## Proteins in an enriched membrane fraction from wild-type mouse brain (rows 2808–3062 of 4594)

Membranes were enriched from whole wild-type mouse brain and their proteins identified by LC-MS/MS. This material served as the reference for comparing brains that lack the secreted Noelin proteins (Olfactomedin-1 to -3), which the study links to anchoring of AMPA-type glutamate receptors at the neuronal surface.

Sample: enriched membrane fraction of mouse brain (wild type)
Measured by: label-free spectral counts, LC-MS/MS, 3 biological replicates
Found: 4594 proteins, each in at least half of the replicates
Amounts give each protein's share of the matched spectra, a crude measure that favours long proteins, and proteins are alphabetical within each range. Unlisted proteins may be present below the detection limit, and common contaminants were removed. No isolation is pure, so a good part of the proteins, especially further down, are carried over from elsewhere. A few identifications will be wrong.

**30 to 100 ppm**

| gene | annotated in |
| --- | --- |
| Abca9 | membrane |
| Abcb1b/Abcb1a | cell membrane and apical cell membrane |
| Abhd17a | cell membrane and recycling endosome membrane |
| Abhd4 |  |
| Acp2 | lysosome |
| Acp6 | mitochondrion |
| Acvr1 | membrane |
| Adgra1 | membrane |
| Adgrg1 | cell membrane and secreted |
| Adprh |  |
| Adrm1 | cytoplasm and nucleus |
| Agfg2 |  |
| Akap10 | mitochondrion and membrane |
| Akap7 | lateral cell membrane |
| Akr1e2 | cytoplasm |
| Alg10b | endoplasmic reticulum |
| Alpl | cell membrane and extracellular vesicle membrane |
| Amacr | peroxisome and mitochondrion |
| Ankrd46 | membrane |
| Ano10 | cell membrane |
| Ano6 | cell membrane |
| Apba1 | cytoplasm and perinuclear region |
| Apeh | cytoplasm |
| Apex1 | nucleus and nucleolus |
| Aqp1 | cell membrane |
| Arf4 | Golgi and membrane |
| Arf5 | Golgi and cytoplasm |
| Arfgef1 | cytoplasm and perinuclear region |
| Armc6 |  |
| Armc8 | nucleus and cytoplasm |
| Asah2 | cell membrane and membrane raft |
| Asl |  |
| Asphd1 | membrane |
| Aspscr1 | endomembrane system and endoplasmic reticulum |
| Atg7 | cytoplasm and preautophagosomal structure |
| Atp11a | cell membrane and early endosome |
| Atp5mj | mitochondrion |
| Atp5mk | mitochondrion |
| Aup1 | endoplasmic reticulum and lipid droplet |
| Bckdk | mitochondrion |
| Becn1 | cytoplasm and Golgi |
| Brk1 | cytoplasm and cytoskeleton |
| Capza1 | cytoplasm and cytoskeleton |
| Ccdc90b | mitochondrion |
| Ccm2 | cytoplasm |
| Cdk14 | cell membrane and cytoplasm |
| Chmp6 | endomembrane system and endosome membrane |
| Chordc1 |  |
| Chrm1 | cell membrane and postsynaptic cell membrane |
| Clcc1 | endoplasmic reticulum |
| Cldn10 | cell junction and tight junction |
| Clptm1l | endoplasmic reticulum |
| Clvs1 | Golgi and early endosome membrane |
| Cops8 | cytoplasm and nucleus |
| Coq7 | mitochondrion |
| Coq8a | mitochondrion |
| Cp | secreted |
| Cpeb3 | cytoplasm and nucleus |
| Cpne3 | nucleus and cytoplasm |
| Cpne4 |  |
| Cst3 | secreted |
| Cul4b | cytoplasm and nucleus |
| Cyp2s1 | endoplasmic reticulum and microsome membrane |
| Dbi | endoplasmic reticulum and Golgi |
| Ddx19a | cytoplasm and nucleus |
| Dennd11 |  |
| Dgat1 | endoplasmic reticulum |
| Dnajc19 | mitochondrion |
| DNAJC7 | cytoplasm and nucleus |
| DRG2 | nucleus and cytoplasm |
| Eef1b |  |
| Eif2a |  |
| EIF3M | cytoplasm |
| Eif4b |  |
| EIF4E | cytoplasm and p-body |
| Emc10 | secreted and endoplasmic reticulum |
| EMC4 | endoplasmic reticulum |
| Ephb1 | cell membrane and early endosome membrane |
| Epm2aip1 | endoplasmic reticulum |
| Ergic3 | endoplasmic reticulum and Golgi |
| Exd2 | mitochondrion and nucleus |
| Fam120c |  |
| Fbxw11 | cytoplasm and nucleus |
| Flrt2 | cell membrane and endoplasmic reticulum |
| Fmr1 | cytoplasm and cytoplasmic ribonucleoprotein granule |
| Fn3krp |  |
| Frmd5 | cell junction and adherens junction |
| Frmd8 | cytoplasm and cytosol |
| Fsd1l |  |
| G3bp1 | cytoplasm and cytosol |
| Gdpd5 | endomembrane system and cytoplasm |
| Gipc1 | cytoplasm and membrane |
| Gldc | mitochondrion |
| Gng4 | cell membrane |
| GOLGA7 | Golgi |
| Gpc5 | cell membrane and secreted |
| Gpc6 | cell membrane and secreted |
| Gpt | cytoplasm |
| Gstm7 | cytoplasm |
| H2-D1 | membrane |
| H2BC12/H2BC12L/H2BC5/… | nucleus and chromosome |
| Hcn4 | cell membrane |
| Hnrnpa1 | nucleus and cytoplasm |
| HNRNPM | nucleus and nucleolus |
| Hsd17b7 | endoplasmic reticulum |
| Igsf1 | membrane and secreted |
| Inpp5f | membrane and clathrin-coated pit |
| Irgm1 | Golgi and cell membrane |
| Kcnb2 | cell membrane and perikaryon |
| Kcnq5 | cell membrane |
| Kifbp | cytoplasm and cytoskeleton |
| Klhl22 | cytoplasm and cytosol |
| Ksr1 | cytoplasm and membrane |
| Lgalsl |  |
| Lpar1 | cell surface and cell membrane |
| Lrfn3 | cell membrane and cell projection |
| Lrig1 | cell membrane |
| Lrrn1 | membrane |
| Macrod1 | nucleus |
| Magi3 | cell membrane and cell junction |
| Map1lc3a | endomembrane system and cytoplasmic vesicle |
| Map2k2 | cytoplasm and membrane |
| Map4k3 |  |
| MAPK8 | cytoplasm and nucleus |
| Matr3 | nucleus |
| Mboat2 | endoplasmic reticulum |
| Mcoln1 | late endosome membrane and lysosome |
| Mcur1 | mitochondrion |
| Meak7 | membrane and cytoplasm |
| Mindy2 |  |
| Mon1a |  |
| Mrc1 | endosome membrane and cell membrane |
| Mrpl10 | mitochondrion |
| Mrpl23 | mitochondrion |
| Mrpl28 | mitochondrion |
| Mrpl45 | mitochondrion |
| Mrps26 | mitochondrion |
| Mrps34 | mitochondrion |
| Msra | mitochondrion and cytoplasm |
| mt-Nd2 | mitochondrion |
| Mtpn | cytoplasm and nucleus |
| Mydgf | secreted and endoplasmic reticulum |
| Napepld | Golgi and early endosome membrane |
| Nfu1 | mitochondrion and cytoplasm |
| NHERF2 | endomembrane system and nucleus |
| NOVA1 | nucleus |
| Nsg2 | membrane and Golgi |
| Nsmf | nucleus and cytoplasm |
| Nubpl | mitochondrion |
| Nucb2 | cytoplasm and perikaryon |
| Nudc | cytoplasm and cytoskeleton |
| Nudt2 |  |
| Olfm2 | secreted and synapse |
| Opa3 | mitochondrion |
| Os9 | endoplasmic reticulum |
| Osbpl6 | nucleus and cytoplasm |
| Oxsr1 | cytoplasm |
| Paqr9 | cell membrane |
| Parl | mitochondrion and nucleus |
| Pars2 | mitochondrion |
| Pcnx3 | membrane |
| Pcyt2 |  |
| Pex3 | peroxisome |
| Pigo | endoplasmic reticulum |
| Pld1 | cytoplasm and perinuclear region |
| Plin4 | cell membrane and cytoplasm |
| Pllp | membrane and cell membrane |
| Pnpo |  |
| Ppm1l | membrane |
| Ppp1r14a | cytoplasm |
| Ppp1r16b | cell membrane and nucleus |
| Ppp1r3f | membrane |
| Praf2 | endosome membrane |
| Prkaa2 | cytoplasm and nucleus |
| Prkcd | cytoplasm and perinuclear region |
| Psmb6 | cytoplasm and nucleus |
| Psmd8 |  |
| Psmd9 |  |
| Psph | cytoplasm and cytosol |
| Ptges3 | cytoplasm |
| Purg | nucleus |
| Rabep1 | cytoplasm and early endosome |
| Reep1 | membrane and mitochondrion |
| Rer1 | Golgi |
| Retreg2 | endoplasmic reticulum |
| Rgma | cell membrane |
| Rgs8 | cell membrane and membrane |
| Rmc1 | lysosome and late endosome membrane |
| RO60 | cytoplasm |
| Rplp1 |  |
| Rps14 | cytoplasm and nucleus |
| RPS20 | cytoplasm |
| RPS23 | cytoplasm and cytosol |
| RPS28 | cytoplasm and cytosol |
| Rps6ka1 | nucleus and cytoplasm |
| Rras | cell membrane |
| Rtn4rl2 | cell membrane and membrane raft |
| Ruvbl1 | nucleus and nucleoplasm |
| S100B | cytoplasm and nucleus |
| Saraf | endoplasmic reticulum |
| Sco1 | mitochondrion |
| Sdf2l1 | endoplasmic reticulum |
| Sema4f | cell membrane and postsynaptic density |
| Septin10 | cytoplasm and cytoskeleton |
| Setd7 | nucleus and chromosome |
| Sez6 | cell membrane and cell projection |
| Sfpq | nucleus and cytoplasm |
| Slc13a5 | cell membrane |
| Slc25a31 | mitochondrion and membrane |
| Slc29a1 | basolateral cell membrane and apical cell membrane |
| Slc35e1 | membrane |
| Slc35f6 | mitochondrion and lysosome |
| Slc38a2 | cell membrane |
| Slc7a3 | cell membrane |
| Slirp | mitochondrion and nucleus |
| Slitrk4 | membrane and cell membrane |
| Smdt1 | mitochondrion |
| Snap29 | cytoplasm and Golgi |
| Snrk | nucleus |
| Snx1 | endosome membrane and Golgi |
| Snx25 | endosome membrane |
| STK25 | cytoplasm and Golgi |
| Stk32c |  |
| Stx17 | endoplasmic reticulum and smooth endoplasmic reticulum membrane |
| Sugt1 | cytoplasm and nucleus |
| Syt6 | cytoplasmic vesicle and secretory vesicle |
| TARDBP | nucleus and cytoplasm |
| Tbrg4 | mitochondrion |
| Tgoln1 | cell membrane and Golgi |
| TLCD3B | Golgi and endoplasmic reticulum |
| Tmem120a | cell membrane and nucleus |
| Tmem177 | mitochondrion |
| Tomm20 | mitochondrion |
| Tor1a | endoplasmic reticulum and nucleus |
| Trappc3 | Golgi and endoplasmic reticulum |
| Tsc1 | lysosome and cytoplasm |
| Tspan14 | cell membrane |
| Ttyh2 | cell membrane |
| UBAP2L | nucleus and chromosome |
| UBE2M |  |
| Ube3a | cytoplasm and nucleus |
| Unc13c | cytoplasm and membrane |
| Unc5c | cell membrane and cell surface |
| Usp19 | endoplasmic reticulum |
| Vps9d1 |  |
| Wars2 | mitochondrion |
| Wbp2 | cytoplasm and nucleus |
| Wdr41 | cytoplasm |
| Wdr54 | vesicle and cytoplasm |
| Wipi2 | preautophagosomal structure membrane |
| Xpnpep1 | cytoplasm |
| Xpr1 | cell membrane |
| Yme1l1 | mitochondrion |
| Zdhhc20 | Golgi and cell membrane |
| ZW10 | cytoplasm and endoplasmic reticulum |